**GPS1, G protein pathway suppressor 1, Chlorocebus sabaeus**

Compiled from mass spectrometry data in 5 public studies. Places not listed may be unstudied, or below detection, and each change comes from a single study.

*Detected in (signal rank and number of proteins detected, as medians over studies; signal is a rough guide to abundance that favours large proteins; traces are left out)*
  COS-7 cells; rank 1100 of 7900 (1 study)
  Vero E6 cells (Chlorocebus sabaeus with Severe acute respiratory syndrome coronavirus 2); rank 1300 of 4300 (4 studies, 450 to 3500)
  Vero E6 cells; rank 2100 of 5100 (2 studies, 500 to 3700)